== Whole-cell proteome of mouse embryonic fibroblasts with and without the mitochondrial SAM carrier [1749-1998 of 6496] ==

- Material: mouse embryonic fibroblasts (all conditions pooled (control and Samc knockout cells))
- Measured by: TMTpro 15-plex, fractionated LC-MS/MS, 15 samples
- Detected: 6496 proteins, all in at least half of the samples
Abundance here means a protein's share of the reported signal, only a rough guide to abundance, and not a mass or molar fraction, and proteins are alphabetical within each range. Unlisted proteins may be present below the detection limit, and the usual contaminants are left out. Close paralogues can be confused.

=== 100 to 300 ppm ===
- Abcf3 (ATP-binding cassette sub-family F member 3) [Q8K268]
- Abcg2 (Broad substrate specificity ATP-binding cassette transporter ABCG2) [Q7TMS5]
- Acaa1a/Acaa1b (3-ketoacyl-CoA thiolase A, peroxisomal) [Q921H8]
- Acads (Short-chain specific acyl-CoA dehydrogenase, mitochondrial) [Q07417]
- Actr10 (Actin-related protein 10) [Q9QZB7]
- Adgrl2 (Adhesion G protein-coupled receptor L2) [Q8JZZ7]
- Aebp1 (Adipocyte enhancer-binding protein 1) [Q640N1]
- Afg3l2 (Mitochondrial inner membrane m-AAA protease component AFG3L2) [Q8JZQ2]
- Aimp2 (Aminoacyl tRNA synthase complex-interacting multifunctional protein 2) [Q8R010]
- Ak3 (GTP:AMP phosphotransferase AK3, mitochondrial) [Q9WTP7]
- Akap8 (A-kinase anchor protein 8) [Q9DBR0]
- Akr1b8 (Aldose reductase-related protein 2) [P45377]
- Anapc4 (Anaphase-promoting complex subunit 4) [Q91W96]
- App (Amyloid-beta precursor protein) [P12023]
- Arfgap3 (ADP-ribosylation factor GTPase-activating protein 3) [Q9D8S3]
- Arfgef2 (Brefeldin A-inhibited guanine nucleotide-exchange protein 2) [A2A5R2]
- Arl3 (ADP-ribosylation factor-like protein 3) [Q9WUL7]
- Arl8b (ADP-ribosylation factor-like protein 8B) [Q9CQW2]
- Arpc3 (Actin-related protein 2/3 complex subunit 3) [Q9JM76]
- Atp1b1 (Sodium/potassium-transporting ATPase subunit beta-1) [P14094]
- Atp6v1e1 (V-type proton ATPase subunit E 1) [P50518]
- Basp1 (Brain acid soluble protein 1) [Q91XV3]
- Baz1a (Bromodomain adjacent to zinc finger domain protein 1A) [O88379]
- Bcar1 (Breast cancer anti-estrogen resistance protein 1) [Q61140]
- Brix1 (Ribosome biogenesis protein BRX1 homolog) [Q9DCA5]
- Brox (BRO1 domain-containing protein BROX) [Q8K2Q7]
- Bsg (Basigin) [P18572]
- Btaf1 (B-TFIID TATA-box-binding protein-associated factor 1) [E9QAE3]
- Carm1 (Histone-arginine methyltransferase CARM1) [Q9WVG6]
- Casp3 (Caspase-3) [P70677]
- Cc2d1a (Coiled-coil and C2 domain-containing protein 1A) [Q8K1A6]
- Ccdc25 (Coiled-coil domain-containing protein 25) [Q78PG9]
- Ccn1 (CCN family member 1) [P18406]
- Cd63 (CD63 antigen) [P41731]
- Cdc42 (Cell division control protein 42 homolog) [P60766]
- Cdk7 (Cyclin-dependent kinase 7) [Q03147]
- Cfdp1 (Craniofacial development protein 1) [O88271]
- Chmp4b (Charged multivesicular body protein 4b) [Q9D8B3]
- Chordc1 (Cysteine and histidine-rich domain-containing protein 1) [Q9D1P4]
- Cks1b (Cyclin-dependent kinases regulatory subunit 1) [P61025]
- Cmpk1 (UMP-CMP kinase) [Q9DBP5]
- Cops5 (COP9 signalosome complex subunit 5) [O35864]
- Cops6 (COP9 signalosome complex subunit 6) [O88545]
- Coro1b (Coronin-1B) [Q9WUM3]
- Cpe (Carboxypeptidase E) [Q00493]
- Cpox (Oxygen-dependent coproporphyrinogen-III oxidase, mitochondrial) [P36552]
- Cpsf6 (Cleavage and polyadenylation specificity factor subunit 6) [Q6NVF9]
- Crabp2 (Cellular retinoic acid-binding protein 2) [P22935]
- Crip2 (Cysteine-rich protein 2) [Q9DCT8]
- Dag1 (Dystroglycan 1) [Q62165]
- Dap3 (Small ribosomal subunit protein mS29) [Q9ER88]
- Dcaf13 (DDB1- and CUL4-associated factor 13) [Q6PAC3]
- Ddt (D-dopachrome decarboxylase) [O35215]
- Ddx41 (Probable ATP-dependent RNA helicase DDX41) [Q91VN6]
- Ddx50 (ATP-dependent RNA helicase DDX50) [Q99MJ9]
- Dnaaf5 (Dynein axonemal assembly factor 5) [B9EJR8]
- Dnpep (Aspartyl aminopeptidase) [Q9Z2W0]
- Dock1 (Dedicator of cytokinesis protein 1) [Q8BUR4]
- Dok1 (Docking protein 1) [P97465]
- Dysf (Dysferlin) [Q9ESD7]
- Echs1 (Enoyl-CoA hydratase, mitochondrial) [Q8BH95]
- Ehbp1l1 (EH domain-binding protein 1-like protein 1) [Q99MS7]
- Eif1ax (Eukaryotic translation initiation factor 1A, X-chromosomal) [Q8BMJ3]
- Eif2b5 (Translation initiation factor eIF2B subunit epsilon) [Q8CHW4]
- Eif3k (Eukaryotic translation initiation factor 3 subunit K) [Q9DBZ5]
- Eloa (Elongin-A) [Q8CB77]
- Eml4 (Echinoderm microtubule-associated protein-like 4) [Q3UMY5]
- Enah (Protein enabled homolog) [Q03173]
- Erlin2 (Erlin-2) [Q8BFZ9]
- Far1 (Fatty acyl-CoA reductase 1) [Q922J9]
- Fkbp15 (FK506-binding protein 15) [Q6P9Q6]
- Fndc3a (Fibronectin type-III domain-containing protein 3A) [Q8BX90]
- Fryl (FRY-like transcription coactivator) [F8VQ05]
- Fxr2 (RNA-binding protein FXR2) [Q9WVR4]
- Gosr1 (Golgi SNAP receptor complex member 1) [O88630]
- Gtf2f1 (General transcription factor IIF subunit 1) [Q3THK3]
- H1-4 (Histone H1.4) [P43274]
- Hars2 (Histidine--tRNA ligase, mitochondrial) [Q99KK9]
- Hat1 (Histone acetyltransferase type B catalytic subunit) [Q8BY71]
- Hmmr (Hyaluronan mediated motility receptor) [Q00547]
- Hnrnpdl (Heterogeneous nuclear ribonucleoprotein D-like) [Q9Z130]
- Hspa2 (Heat shock-related 70 kDa protein 2) [P17156]
- Idi1 (Isopentenyl-diphosphate Delta-isomerase 1) [P58044]
- Ilf2 (Interleukin enhancer-binding factor 2) [Q9CXY6]
- Impa1 (Inositol monophosphatase 1) [O55023]
- Irf2bpl (Probable E3 ubiquitin-protein ligase IRF2BPL) [Q8K3X4]
- Kif14 (Kinesin-like protein KIF14) [L0N7N1]
- Kif1c (Kinesin-like protein KIF1C) [O35071]
- Kif2c (Kinesin-like protein KIF2C) [Q922S8]
- Krr1 (KRR1 small subunit processome component homolog) [Q8BGA5]
- Lamp1 (Lysosome-associated membrane glycoprotein 1) [P11438]
- Lrch3 (DISP complex protein LRCH3) [Q8BVU0]
- Lsg1 (Large subunit GTPase 1 homolog) [Q3UM18]
- Macroh2a2 (Core histone macro-H2A.2) [Q8CCK0]
- Mad2l1 (Mitotic spindle assembly checkpoint protein MAD2A) [Q9Z1B5]
- Magi3 (Membrane-associated guanylate kinase, WW and PDZ domain-containing protein 3) [Q9EQJ9]
- Map2k4 (Dual specificity mitogen-activated protein kinase kinase 4) [P47809]
- Mbd3 (Methyl-CpG-binding domain protein 3) [Q9Z2D8]
- Mcam (Cell surface glycoprotein MUC18) [Q8R2Y2]
- Mcu (Calcium uniporter protein, mitochondrial) [Q3UMR5]
- Med12 (Mediator of RNA polymerase II transcription subunit 12) [A2AGH6]
- Memo1 (Protein MEMO1) [Q91VH6]
- Mesd (LRP chaperone MESD) [Q9ERE7]
- Mia2 (Melanoma inhibitory activity protein 2) [Q91ZV0]
- Mkln1 (Muskelin) [O89050]
- Mogs (Mannosyl-oligosaccharide glucosidase) [Q80UM7]
- Mri1 (Methylthioribose-1-phosphate isomerase) [Q9CQT1]
- Mrpl37 (Large ribosomal subunit protein mL37) [Q921S7]
- Mtarc2 (Mitochondrial amidoxime reducing component 2) [Q922Q1]
- Mycbp2 (E3 ubiquitin-protein ligase MYCBP2) [Q7TPH6]
- Myl9 (Myosin regulatory light polypeptide 9) [Q9CQ19]
- Naa35 (N-alpha-acetyltransferase 35, NatC auxiliary subunit) [Q6PHQ8]
- Naca (Nascent polypeptide-associated complex subunit alpha, muscle-specific form) [P70670]
- Napg (Gamma-soluble NSF attachment protein) [Q9CWZ7]
- Ncapd3 (Condensin-2 complex subunit D3) [Q6ZQK0]
- Ncapg2 (Condensin-2 complex subunit G2) [Q6DFV1]
- Ndc1 (Nucleoporin NDC1) [Q8VCB1]
- Ndc80 (Kinetochore protein NDC80 homolog) [Q9D0F1]
- Ndrg3 (Protein NDRG3) [Q9QYF9]
- Ndufa4 (Cytochrome c oxidase subunit NDUFA4) [Q62425]
- Ndufs2 (NADH dehydrogenase [ubiquinone] iron-sulfur protein 2, mitochondrial) [Q91WD5]
- Ndufv2 (NADH dehydrogenase [ubiquinone] flavoprotein 2, mitochondrial) [Q9D6J6]
- Nemf (Ribosome quality control complex subunit NEMF) [Q8CCP0]
- Nfu1 (NFU1 iron-sulfur cluster scaffold homolog, mitochondrial) [Q9QZ23]
- Nfxl1 (Nuclear transcription factor, X-box-binding-like 1) [E9Q8I7]
- Nhlrc2 (NHL repeat-containing protein 2) [Q8BZW8]
- Nid1 (Nidogen-1) [P10493]
- Nit2 (Omega-amidase NIT2) [Q9JHW2]
- Nol8 (Nucleolar protein 8) [Q3UHX0]
- Nub1 (NEDD8 ultimate buster 1) [P54729]
- P3h4 (Endoplasmic reticulum protein SC65) [Q8K2B0]
- Parn (Poly(A)-specific ribonuclease PARN) [Q8VDG3]
- Pcolce (Procollagen C-endopeptidase enhancer 1) [Q61398]
- Pdcd6 (Programmed cell death protein 6) [P12815]
- Pdcl3 (Phosducin-like protein 3) [Q8BVF2]
- Pdgfrb (Platelet-derived growth factor receptor beta) [P05622]
- Pdpk1 (3-phosphoinositide-dependent protein kinase 1) [Q9Z2A0]
- Pelp1 (Proline-, glutamic acid- and leucine-rich protein 1) [Q9DBD5]
- Pfdn2 (Prefoldin subunit 2) [O70591]
- Pfdn5 (Prefoldin subunit 5) [Q9WU28]
- Pgam5 (Serine/threonine-protein phosphatase PGAM5, mitochondrial) [Q8BX10]
- Pgls (6-phosphogluconolactonase) [Q9CQ60]
- Pgm3 (Phosphoacetylglucosamine mutase) [Q9CYR6]
- Pgp (Glycerol-3-phosphate phosphatase) [Q8CHP8]
- Phip (PH-interacting protein) [Q8VDD9]
- Pip4k2b (Phosphatidylinositol 5-phosphate 4-kinase type-2 beta) [Q80XI4]
- Pkn2 (Serine/threonine-protein kinase N2) [Q8BWW9]
- Plin2 (Perilipin-2) [P43883]
- Plrg1 (Pleiotropic regulator 1) [Q922V4]
- Plxna1 (Plexin-A1) [P70206]
- Polr1b (DNA-directed RNA polymerase I subunit RPA2) [P70700]
- Polr2e (DNA-directed RNA polymerases I, II, and III subunit RPABC1) [Q80UW8]
- Ppat (Amidophosphoribosyltransferase) [Q8CIH9]
- Ppfia1 (Ppfia1 protein) [B2RXQ2]
- Ppp4r1 (Serine/threonine-protein phosphatase 4 regulatory subunit 1) [Q8K2V1]
- Ppp6c (Serine/threonine-protein phosphatase 6 catalytic subunit) [Q9CQR6]
- Ppwd1 (Peptidylprolyl isomerase domain and WD repeat-containing protein 1) [Q8CEC6]
- Prc1 (Protein regulator of cytokinesis 1) [Q99K43]
- Prdx3 (Thioredoxin-dependent peroxide reductase, mitochondrial) [P20108]
- Prmt3 (Protein arginine N-methyltransferase 3) [Q922H1]
- Prrc1 (Protein PRRC1) [Q3UPH1]
- Psmb2 (Proteasome subunit beta type-2) [Q9R1P3]
- Psmb4 (Proteasome subunit beta type-4) [P99026]
- Psmb7 (Proteasome subunit beta type-7) [P70195]
- Psme3 (Proteasome activator complex subunit 3) [P61290]
- Psme4 (Proteasome activator complex subunit 4) [Q5SSW2]
- Ptgr3 (Prostaglandin reductase-3) [Q8BGC4]
- Ptma (Prothymosin alpha) [P26350]
- Ptpa (Serine/threonine-protein phosphatase 2A activator) [P58389]
- Pum2 (Pumilio homolog 2) [Q80U58]
- Pura (Transcriptional activator protein Pur-alpha) [P42669]
- Pus1 (Pseudouridylate synthase 1 homolog) [Q9WU56]
- Pycr2 (Pyrroline-5-carboxylate reductase 2) [Q922Q4]
- Q8C3W1 (Uncharacterized protein C1orf198 homolog)
- Qki (KH domain-containing RNA-binding protein QKI) [Q9QYS9]
- Qrich1 (Transcriptional regulator QRICH1) [Q3UA37]
- Rab10 (Ras-related protein Rab-10) [P61027]
- Racgap1 (Rac GTPase-activating protein 1) [Q9WVM1]
- Rad21 (Double-strand-break repair protein rad21 homolog) [Q61550]
- Rap1b (Ras-related protein Rap-1b) [Q99JI6]
- Rbfox2/Rbfox1 (RNA binding protein fox-1 homolog 2) [Q8BP71]
- Rbms2 (RNA-binding motif, single-stranded-interacting protein 2) [Q8VC70]
- Rcl1 (RNA 3'-terminal phosphate cyclase-like protein) [Q9JJT0]
- Rfc3 (Replication factor C subunit 3) [Q8R323]
- Rfc4 (Replication factor C subunit 4) [Q99J62]
- Rhog (Rho-related GTP-binding protein RhoG) [P84096]
- Rin1 (Ras and Rab interactor 1) [Q921Q7]
- Rpf2 (Ribosome production factor 2 homolog) [Q9JJ80]
- Rpl35 (Large ribosomal subunit protein uL29) [Q6ZWV7]
- Rpl36 (Large ribosomal subunit protein eL36) [P47964]
- Rpl36a (Large ribosomal subunit protein eL42) [P83882]
- Rprd1b (Regulation of nuclear pre-mRNA domain-containing protein 1B) [Q9CSU0]
- Rps23 (Small ribosomal subunit protein uS12) [P62267]
- Rps26 (Small ribosomal subunit protein eS26) [P62855]
- Rras2 (Ras-related protein R-Ras2) [P62071]
- S100a11 (Protein S100-A11) [P50543]
- Sbf1 (Myotubularin-related protein 5) [Q6ZPE2]
- Scaf11 (SR-related CTD-associated factor 11) [E9PZM7]
- Scaf8 (SR-related and CTD-associated factor 8) [Q6DID3]
- Scyl1 (N-terminal kinase-like protein) [Q9EQC5]
- Sdad1 (Protein SDA1 homolog) [Q80UZ2]
- Seh1l (Nucleoporin SEH1) [Q8R2U0]
- Setd3 (Actin-histidine N-methyltransferase) [Q91WC0]
- Skic8 (Superkiller complex protein 8) [Q9ERF3]
- Slc25a11 (Mitochondrial 2-oxoglutarate/malate carrier protein) [Q9CR62]
- Slc35b2 (Adenosine 3'-phospho 5'-phosphosulfate transporter 1) [Q91ZN5]
- Smarce1 (SWI/SNF-related matrix-associated actin-dependent regulator of chromatin subfamily E member 1) [O54941]
- Snap23 (Synaptosomal-associated protein 23) [O09044]
- Snrpb2 (U2 small nuclear ribonucleoprotein B'') [Q9CQI7]
- Sparc (SPARC) [P07214]
- Spr (Sepiapterin reductase) [Q64105]
- Srsf5 (Serine/arginine-rich splicing factor 5) [O35326]
- Srsf7 (Serine/arginine-rich splicing factor 7) [Q8BL97]
- Srsf9 (Serine/arginine-rich splicing factor 9) [Q9D0B0]
- Stat5a (Signal transducer and activator of transcription 5A) [P42230]
- Surf6 (Surfeit locus protein 6) [P70279]
- Tacc3 (Transforming acidic coiled-coil-containing protein 3) [Q9JJ11]
- Tax1bp1 (Tax1-binding protein 1 homolog) [Q3UKC1]
- Thada (tRNA (32-2'-O)-methyltransferase regulator THADA) [A8C756]
- Timm8a1 (Mitochondrial import inner membrane translocase subunit Tim8 A) [Q9WVA2]
- Tiprl (TIP41-like protein) [Q8BH58]
- Tm9sf2 (Transmembrane 9 superfamily member 2) [P58021]
- Tmsb10/Tmsb4x (Thymosin beta-10) [Q6ZWY8]
- Tnc (Tenascin) [Q80YX1]
- Tnpo3 (Transportin-3) [Q6P2B1]
- Tns3 (Tensin-3) [Q5SSZ5]
- Topbp1 (DNA topoisomerase 2-binding protein 1) [Q6ZQF0]
- Trim47 (E3 ubiquitin-protein ligase TRIM47) [Q8C0E3]
- Trip6 (Thyroid receptor-interacting protein 6) [Q9Z1Y4]
- Trmt2a (tRNA (uracil-5-)-methyltransferase homolog A) [Q8BNV1]
- Tsfm (Elongation factor Ts, mitochondrial) [Q9CZR8]
- Tsg101 (Tumor susceptibility gene 101 protein) [Q61187]
- Tsnax (Translin-associated protein X) [Q9QZE7]
- Tubgcp2 (Gamma-tubulin complex component 2) [Q921G8]
- Tubgcp3 (Gamma-tubulin complex component 3) [P58854]
- Tyms (Thymidylate synthase) [P07607]
- Ubfd1 (Ubiquitin domain-containing protein UBFD1) [Q78JW9]
- Usp34 (Ubiquitin carboxyl-terminal hydrolase 34) [Q6ZQ93]
- Utp11 (Probable U3 small nucleolar RNA-associated protein 11) [Q9CZJ1]
- Vcpip1 (Deubiquitinating protein VCPIP1) [Q8CDG3]
- Vps26a (Vacuolar protein sorting-associated protein 26A) [P40336]
- Vps26b (Vacuolar protein sorting-associated protein 26B) [Q8C0E2]
- Vps33a (Vacuolar protein sorting-associated protein 33A) [Q9D2N9]
- Wdr75 (WD repeat-containing protein 75) [Q3U821]
- Wdr82 (WD repeat-containing protein 82) [Q8BFQ4]
- Wipi2 (WD repeat domain phosphoinositide-interacting protein 2) [Q80W47]
- Wiz (Protein Wiz) [O88286]
- Xrcc1 (DNA repair protein XRCC1) [Q60596]
- Ylpm1 (YLP motif-containing protein 1) [Q9R0I7]
- Znrd2 (Protein ZNRD2) [P56873]